Histone H2A (VIT_00s0868g00020) in Vitis vinifera

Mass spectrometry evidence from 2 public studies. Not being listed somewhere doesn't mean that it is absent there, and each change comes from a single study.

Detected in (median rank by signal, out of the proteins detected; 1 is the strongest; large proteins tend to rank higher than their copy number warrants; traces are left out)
- leaf petiole  rank 1200 of 3900 (1 study)
- leaf petiole (Vitis vinifera with Grapevine red blotch virus)  rank 1300 of 4000 (1 study)
- leaf (Vitis vinifera with Grapevine red blotch virus)  rank 1400 of 3000 (1 study)
- leaf  rank 1500 of 2900 (1 study)
- young leaf  rank 1700 of 2400 (1 study)

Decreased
- berry mesocarp of Niagara Rosada grapevine | veraison vs pre-veraison | 1.5x (n=3)
- berry mesocarp of Niagara Rosada grapevine | post-veraison vs pre-veraison | 2x (n=3)